Oryza sativa Os01g0611000 (Os01g0611000 protein) [A2ZVB2]

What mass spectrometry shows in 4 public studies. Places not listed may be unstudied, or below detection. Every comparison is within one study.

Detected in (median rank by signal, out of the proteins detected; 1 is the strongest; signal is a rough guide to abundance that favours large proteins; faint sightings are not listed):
seed — #380 of 6000 (1 study)
leaf — #1000 of 7500 (3 studies, 400 to 1200)
shoot — #1200 of 4300 (1 study)
shoot (Oryza sativa with Rhizoctonia solani) — #1300 of 4300 (1 study)

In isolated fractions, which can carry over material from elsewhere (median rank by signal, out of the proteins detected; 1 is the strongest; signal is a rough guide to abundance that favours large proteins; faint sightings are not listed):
shoot, extracellular vesicles — #690 of 3900 (1 study)
shoot, extracellular vesicles (Oryza sativa with Rhizoctonia solani) — #900 of 3300 (1 study)

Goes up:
150 mM NaCl (12 h) vs untreated — leaves of two-week-old hydroponically grown rice plants — 1.6× (n=3)

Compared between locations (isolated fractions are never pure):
seed vs leaf — Oryza sativa — 4.1× higher (n=3)